Plasmodium falciparum Uncharacterized protein (PF3D7_1312800)

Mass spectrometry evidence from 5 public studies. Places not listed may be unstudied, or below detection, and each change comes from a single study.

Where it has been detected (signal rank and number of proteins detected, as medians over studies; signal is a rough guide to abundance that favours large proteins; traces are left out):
* cultured cells (Plasmodium falciparum with Homo sapiens) | rank 1200 of 2500 (1 study)
* asexual blood stage (Plasmodium falciparum with Homo sapiens) | rank 2100 of 5900 (1 study)
* cultured cells | rank 2000 of 3800 (2 studies)
* gametocytes | rank 2400 of 4300 (1 study)

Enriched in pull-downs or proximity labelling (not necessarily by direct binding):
* streptavidin pull-downs from Plasmodium falciparum PfPhIL1-BirA-GFP blood-stage parasites vs streptavidin pull-downs from Plasmodium falciparum 3D7 blood-stage parasites | PhIL1-BirA-GFP with biotin vs wild-type 3D7 with biotin | 16-fold (n=2)
* streptavidin pull-downs from Plasmodium falciparum PfPhIL1-BirA-GFP blood-stage parasites, biotinylated peptide eluate vs streptavidin pull-downs from Plasmodium falciparum 3D7 blood-stage parasites, biotinylated peptide eluate | PhIL1-BirA-GFP with biotin vs wild-type 3D7 with biotin | 5.7-fold (n=2)